== CELE_W04G3.5, Ribose-phosphate pyrophosphokinase N-terminal domain-containing protein in Caenorhabditis elegans [Q23166] ==

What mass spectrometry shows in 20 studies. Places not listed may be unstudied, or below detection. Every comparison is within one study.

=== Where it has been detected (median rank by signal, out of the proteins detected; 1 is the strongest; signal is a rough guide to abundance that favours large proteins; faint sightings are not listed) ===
- whole animal — no. 1300 of 4700 (4 studies, 1200 to 1600)
- intestine — no. 1000 of 2100 (1 study)
- young adult — no. 1700 of 5200 (2 studies, 1500 to 1800)
- whole body — no. 1700 of 5100 (5 studies, 1100 to 3100)
- whole organism — no. 2000 of 4500 (5 studies, 1200 to 3400)
- dauer larva — no. 1700 of 3100 (1 study)
- larva — no. 1800 of 3300 (1 study)

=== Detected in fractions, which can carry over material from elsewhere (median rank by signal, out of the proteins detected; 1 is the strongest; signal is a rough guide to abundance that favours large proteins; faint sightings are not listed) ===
- whole animal, insoluble fraction — no. 1100 of 3900 (1 study)

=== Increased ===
- adult day 5 vs adult day 1 — single whole adult Caenorhabditis elegans worms — 1.5× (n=11)
- day 5 vs day 1 of adulthood, wild type — whole adult C. elegans worms — 2× (n=4)
- daf-2(e1370) vs wild type, both at day 15 of adulthood — whole adult C. elegans worms — 2.2× (n=4)

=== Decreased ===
- day 6 vs day 0, wild type — insoluble protein aggregates from Caenorhabditis elegans — 1.5× (n=3)

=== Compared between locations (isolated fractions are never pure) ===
- gonad vs intestine, single-worm tissue — Caenorhabditis elegans — 8.6× lower (n=6)
- gonad vs intestine, tissue pooled from five worms — Caenorhabditis elegans — 5.4× lower (n=4)
- gonad vs intestine — Caenorhabditis elegans — quantified only in intestine (n=3)